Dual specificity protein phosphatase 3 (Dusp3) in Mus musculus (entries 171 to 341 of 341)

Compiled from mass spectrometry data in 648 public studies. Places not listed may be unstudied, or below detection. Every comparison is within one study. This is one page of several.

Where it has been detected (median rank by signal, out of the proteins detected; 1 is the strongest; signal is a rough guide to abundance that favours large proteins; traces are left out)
NIH-3T3 cells: no. 2100 of 4900 (5 studies, 1600 to 4100)
podocytes: no. 2200 of 5500 (2 studies, 780 to 3600)
GT1-7 cells: no. 1800 of 3700 (1 study)
lung fibroblasts: no. 2500 of 7100 (1 study)
hematopoietic progenitor cells: no. 2500 of 6600 (1 study)
MPC3 cells: no. 1600 of 2500 (1 study)
embryonic fibroblasts: no. 2500 of 5900 (22 studies, middle half 1700 to 2800)
back skin: no. 1900 of 3600 (1 study)
BMA3.1A7 cells: no. 2400 of 5500 (1 study)
B cells: no. 2200 of 4700 (2 studies, 1900 to 2600)
blood basophils: no. 2000 of 3700 (1 study)
bone marrow: no. 3000 of 7600 (2 studies, 2500 to 3500)
distal colon: no. 2700 of 6000 (1 study)
cortical neurons: no. 2700 of 6000 (5 studies, 2000 to 5400)
testis: no. 2700 of 5900 (7 studies, 2000 to 4200)
forepaw: no. 2100 of 3500 (1 study)
kidney medullary cells: no. 2300 of 4200 (1 study)
cerebrospinal fluid: no. 1900 of 2800 (1 study)
Y1 cells: no. 2100 of 3400 (1 study)
forebrain excitatory neurons: no. 2500 of 4700 (1 study)
mIMCD-3 cells: no. 2600 of 5100 (2 studies, 1700 to 3400)
proximal colon: no. 2900 of 5900 (1 study)
intestinal epithelial cells: no. 3200 of 7300 (1 study)
spinal cord neural stem cells: no. 2700 of 5400 (1 study)
cortical cultures: no. 2500 of 4200 (1 study)
B16-F10 cells: no. 3300 of 7400 (1 study)
Ba/F3 cells: no. 2900 of 5300 (2 studies, 2700 to 3100)
embryonic stem cells: no. 2900 of 5300 (7 studies, 2300 to 4300)
lung neutrophils: no. 2500 of 3800 (1 study)
AML cells: no. 3000 of 5600 (1 study)
hepatocytes: no. 3300 of 6600 (3 studies, 2100 to 3300)
midbrain: no. 2900 of 5100 (1 study)
peritoneal mast cells: no. 2800 of 4700 (1 study)
MutuDC cells: no. 3300 of 6400 (1 study)
spinal cord stem cell cultures: no. 2900 of 4900 (1 study)
small intestine: no. 3400 of 6900 (1 study)
γδT17 cells: no. 3200 of 6100 (1 study)
ileum: no. 3300 of 6100 (1 study)
sperm: no. 2700 of 4200 (3 studies, 1700 to 3100)
cortical cultures (Mus musculus with Human alphaherpesvirus 1): no. 2700 of 4100 (1 study)
fibroblasts: no. 3500 of 6400 (2 studies, 3300 to 3600)
hippocampal graft (Homo sapiens with Mus musculus): no. 3800 of 7600 (1 study)
B16 cells: no. 3300 of 5600 (1 study)
N9 microglia: no. 3500 of 6300 (1 study)
colon epithelial cells: no. 3700 of 6800 (3 studies, 2000 to 4200)
ovary: no. 3700 of 6900 (2 studies, 3600 to 3800)
skin fibroblasts: no. 3500 of 5400 (1 study)
gastruloids: no. 3400 of 5000 (1 study)
round spermatids: no. 3500 of 5200 (1 study)
somites: no. 4200 of 7500 (1 study)
kidney tubules: no. 3800 of 6100 (2 studies, 3100 to 4500)
mammary xenograft tumor (Homo sapiens with Mus musculus): no. 4400 of 8100 (1 study)
cytotoxic T cells: no. 4100 of 6700 (4 studies, 2400 to 4700)
neural stem cells: no. 4100 of 6500 (2 studies, 2500 to 5600)
head: no. 3800 of 5800 (1 study)
cortical astrocytes: no. 4100 of 6500 (1 study)
posterior presomitic mesoderm: no. 4400 of 7400 (1 study)
anterior presomitic mesoderm: no. 4400 of 7500 (1 study)
ML-1 cells: no. 4700 of 7000 (1 study)
blood progenitor cells: no. 5100 of 8300 (1 study)
MIN6 cells: no. 5700 of 8300 (1 study)

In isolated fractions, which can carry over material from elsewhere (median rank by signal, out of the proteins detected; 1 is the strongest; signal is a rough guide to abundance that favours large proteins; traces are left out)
lung, nuclear extract: no. 280 of 7400 (1 study)
brain microvessels, microvascular fragments: no. 430 of 9100 (1 study)
cerebral cortex, cytosol: no. 430 of 8200 (1 study)
MIN6 cells, culture medium: no. 160 of 1100 (1 study)
hippocampus, cytosol: no. 470 of 7800 (1 study)
kidney, nuclear extract: no. 500 of 7200 (1 study)
cortical neuron neurites, neurites: no. 550 of 4500 (1 study)
brain, extracellular vesicles: no. 240 of 870 (1 study)
liver, nuclear extract: no. 680 of 6500 (1 study)
cerebral cortex, synaptosomes: no. 840 of 8100 (1 study)
lung, soluble fraction: no. 490 of 1900 (1 study)
skeletal muscle, soluble fraction: no. 680 of 3100 (1 study)
frontal cortex, synaptosomes: no. 680 of 2800 (1 study)
brain, pericentric heterochromatin: no. 740 of 2800 (1 study)
brain, nucleus: no. 780 of 3100 (1 study)
cortical neuron soma, soma: no. 1100 of 5800 (1 study)
bone marrow, cytoplasm: no. 1300 of 7300 (1 study)
gastrocnemius muscle, soluble fraction: no. 990 of 4300 (1 study)
hippocampus, synaptosomes: no. 1300 of 6600 (2 studies, 1100 to 1500)
C2C12 cells, cytoplasm: no. 1400 of 6900 (1 study)
heart, membranes: no. 1100 of 4900 (1 study)
brain and spinal cord, myelin: no. 1100 of 4400 (1 study)
inferior colliculus, synaptosome-enriched P2 fraction: no. 1100 of 4700 (1 study)
brain, synaptoneurosomes: no. 1100 of 4300 (1 study)
striatum, synaptosomes: no. 1500 of 7800 (1 study)
gonadal white adipocytes, culture medium: no. 1900 of 6900 (1 study)
cerebral cortex, synaptoneurosomes: no. 2500 of 8600 (1 study)

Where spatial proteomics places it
cytosol: RAW264.7 cells

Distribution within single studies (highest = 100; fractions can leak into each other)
glomerular endothelial cells 100, podocytes 60, mesangial cells 42
lung 100, kidney 13, spleen 8
brain 100, liver 55, kidney 49
skeletal muscle 100, lung 67, heart 64, gonadal adipose tissue 62, down to kidney 19
sciatic nerve 100, dorsal spinal cord 75, dorsal root ganglion 40, paw skin 28
fractions of neural stem cells: nucleus 100, whole 20, cytosol 17

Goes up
splenic CD23+ B cells from mice, purified and stimulated in vitro; TLR9 ligand added vs none, in wild-type B cells stimulated with anti-IgM and anti-CD40: 2.1× (n=4)
splenic CD23+ B cells from mice, purified and stimulated in vitro; TLR9 ligand added vs none, in Rock1 knockout B cells stimulated with anti-IgM and anti-CD40: 1.7× (n=4)
cytoplasmic fraction of bone marrow cells from INR leukemic mice co-cultured with bone marrow endothelial cells; Compound 27 Elovl1 inhibitor (5 days) vs vehicle: 2.3× (n=3)
brain of C57BL/6J mice; 4 weeks vs 1 week of age: 2.7× (n=9)
interscapular brown adipose tissue of mice; high-fat diet vs normal chow diet: 1.6× (n=4)
brown adipose tissue of mice; 12 weeks high-fat diet vs chow diet, in wild type: 1.4× (n=4)
primary CD4+ T cells from mice transduced with an empty vector; CD3/CD28 activation for 24 h vs non-stimulated, empty vector: 2.5× (n=4)
primary CD4+ T cells from mice transduced with an empty vector; CD3/CD28 activation for 48 h vs non-stimulated, empty vector: 7.2× (n=4)
mouse CD8 T cells activated and expanded in culture for 8 days; Dot1l knockout vs wild type: 2× (n=4)
cultured mouse cells with wild-type ZNG1; Beng50 vs untreated, wild-type cells: 1.5× (n=4)
mouse embryonic stem cells (E14TG2a) differentiated towards epiblast-like cells; 48 h of epiblast-like cell induction vs untreated: 3.1× (n=4)
mouse embryonic stem cells (E14TG2a) differentiated towards epiblast-like cells; 72 h of epiblast-like cell induction vs untreated: 3.9× (n=4)
mouse E14Tg2a embryonic stem cells; serum/LIF steady state vs 2iL ground state: 1.9× (n=3)
mouse E14Tg2a embryonic stem cells; epiblast-like stem cells (72 h) vs 2iL ground state: 2.4× (n=3)
mouse E14Tg2a embryonic stem cells; 2iL to serum/LIF for 1 day vs 2iL: 2.1× (n=3)
mouse E14Tg2a embryonic stem cells; 2iL to serum/LIF for 3 days vs 2iL: 2.7× (n=3)
mouse E14Tg2a embryonic stem cells; 2iL to serum/LIF for 7 days vs 2iL: 2.9× (n=3)
epiblast-like cells differentiated for 48 h from mouse J1 embryonic stem cells vs naive mouse J1 embryonic stem cells cultured in 2i/LIF; epiblast-like cells (48 h differentiation) vs naive embryonic stem cells, both wild type: 1.8× (n=3)
mouse EPP2 pancreatic cancer cells with doxycycline-induced Cas9; Ctu1 knockout vs control, both with 50 nM rapamycin: 1.8× (n=5)
mouse EPP2 pancreatic cancer cells with doxycycline-induced Cas9; Elp3 knockout vs control, both with 50 nM rapamycin: 1.9× (n=5)
mouse kidney medullary (KM) cells; ethanol vs untreated, in wild-type cells: 2.9× (n=3)
mouse kidney medullary (KM) cells; ethanol vs untreated, in Bbs4 knockout cells: 2.5× (n=3)
liver of C57BL/6N-background mice; Apc/Smad4 intestinal cancer cachexia vs wild-type littermates, males: 1.4× (n=2)
liver of adult C57BL/6 mice; NRF1 knockout vs control: 2.2× (n=12)
liver of mice; Suox knockout vs wild type: 1.6× (n=5)
liver of Ldlr-deficient mice; high-fat diet vs regular chow diet, 6 months: 1.8× (n=6)
liver of mice; high-fat diet vs normal chow diet: 1.6× (n=8)
cultured primary mouse mast cells; IgE and IL-33 vs untreated: 1.5× (n=4)
mouse NIH-3T3 fibroblasts; valinomycin vs vehicle: quantified only in Valinomycin (n=3)
spleen of C57BL/6J mice; 4 weeks vs 1 week of age: 1.6× (n=10)
subcutaneous white adipose tissue of adult male C57BL/6 mice; high-fat diet vs control diet: 1.5× (n=6)
in vitro polarised CD4+ T cells from spleen and lymph nodes of mice; pathogenic Th2 (TSLP + anti-GITR) vs classical Th2 polarisation, in HDAC1 knockout cells: 1.8× (n=4)
in vitro polarised CD4+ T cells from spleen and lymph nodes of mice; HDAC1 knockout vs wild type, under pathogenic Th2 polarisation: 2× (n=3)
24 h urine collections from adult LRP2(fl/fl);apoE-Cre mice; proximal tubule megalin deletion vs Cre-negative control, before cardiac arrest and CPR: 6.1× (n=2)
visceral white adipose tissue of adult male C57BL/6 mice; high-fat diet vs control diet: 1.5× (n=6)

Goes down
primary B cells from mouse lymph nodes, activated in culture; LPS + IL-4 stimulation vs naive: 1.6× (n=3)
primary B cells from mouse lymph nodes; activated vs naive: 2.1× (n=3)
CD19+ B cells sorted from lymph nodes of adult C57BL/6 mice; LPS and IL-4 (24 h) vs naive: 1.8× (n=3)
B cells purified from lymph nodes of adult C57BL/6 mice; anti-CD40 (40 h) vs naive: 1.8× (n=3)
B cells purified from lymph nodes of adult C57BL/6 mice; anti-CD40 + IL-4 (40 h) vs naive: 4.3× (n=3)
B cells purified from lymph nodes of adult C57BL/6 mice; anti-IgM (40 h) vs naive: 2× (n=3)
B cells purified from lymph nodes of adult C57BL/6 mice; anti-IgM + anti-CD40 (40 h) vs naive: 2.2× (n=3); this study has 2 more such comparisons
C2C12 mouse myoblast cells; Zbed6 knockout vs wild type: 2.2×
C2C12 mouse myotubes; sorafenib vs DMSO: 2.4× (n=3)
cochleae of male BALB/c mice vs cochleae of adult male BALB/c mice; neonatal vs normal-hearing adult: 1.6× (n=3)
decellularized extracellular matrix of colon from mice; DSS colitis day 80 vs healthy: 1.6× (n=5)
EpCAM+ colonic epithelial cells sorted from distal colon of C57BL/6 mice; wild-type C. rodentium-attached cells (6 dpi) vs uninfected: 2.5× (n=3)
EpCAM+ colonic epithelial cells sorted from distal colon of C57BL/6 mice; CRM12 C. rodentium-attached cells (6 dpi) vs uninfected: 2.4× (n=3)
astrocytes cultured from postnatal cerebral cortex of C57BL/6J mice; EGF + bFGF vs bFGF alone (10-day culture): 1.7× (n=4)
in vitro activated cytotoxic T lymphocytes from mouse, maintained in IL-2; Usp30 knockout vs wild type, IL-2 maintained: 1.7× (n=4)
mouse embryonic stem cell-derived gastruloids; 120 h vs 0 h: 1.5× (n=3)
immortalized mouse macrophages (wild type); LPS (24 h) vs untreated: 1.5× (n=3)
immortalized mouse macrophages with CRISPR MARCKS knockout; LPS (24 h) vs untreated, in MARCKS knockout cells: 1.6× (n=3)
intestinal epithelial cells isolated from the colon of mice; wild-type Citrobacter rodentium infection vs uninfected: 2.1× (n=2)
Lin-negative leukemia stem cells sorted from spleens of leukemic mice; Slc6a6 (TauT) knockout vs wild type: 4.8× (n=5)
purified monocytic myeloid-derived suppressor cells differentiated ex vivo from bone marrow of C57BL/6 mice vs ex vivo differentiated bone marrow-derived myeloid cells of C57BL/6 mice cultured in B16F0-MCSF conditioned medium; monocytic MDSC vs TAM: 7.1× (n=3)

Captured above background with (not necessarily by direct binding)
RIME antibody pull-downs from mouse Neuro-2a cells; anti-ARGLU1 pull-down vs IgG, both vehicle-treated: quantified only in ARGLU1 vehicle (n=2)
anti-HA lysosome immunoprecipitates from mouse Neuro-2a neuroblastoma cells; TMEM192-3xHA anti-HA LysoIP vs untagged background, cells expressing human APOE3: 3400× (n=3)

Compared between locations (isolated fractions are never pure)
Mus musculus; brain capillary fraction vs whole brain lysate: 2.2× lower (n=4)
Mus musculus; GFP-positive interneurons vs GFP-negative cells, both from sham mice: 2.1× lower (n=6)
Mus musculus; dorsal spinal cord vs dorsal root ganglia: 1.9× higher (n=6)
Mus musculus; kidney vs brain: 2.1× lower (n=2)
heart tissue of mice; left atrium vs left ventricle: 1.6× higher (n=3)
Mus musculus; liver vs kidney: 1.6× higher (n=4)
Mus musculus; liver vs brain: 1.8× lower (n=2)
Mus musculus; lung vs kidney: 5.9× higher (n=3)
Mus musculus nuclear extract; lung vs liver, ZT7: 2× higher (n=3)
Mus musculus; mesangial cells vs endothelial cells: 2.1× lower (n=5)
mouse neural stem cells; nucleus vs whole cell input: 5× higher (n=4)
mouse neural stem cells; nucleus vs cytosol: 5.8× higher (n=4)
Mus musculus; sorted mast cells vs total peritoneal exudate cells: 2.2× lower (n=6)
Mus musculus; pDC vs cDC2: 3.6× lower (n=4)
Mus musculus; podocytes vs endothelial cells: 1.7× lower (n=5)
heart tissue of mice; right atrium vs right ventricle: 1.7× higher (n=3)
Mus musculus; epithelial cell-enriched fraction vs whole jejunum tissue: 2.8× lower (n=9)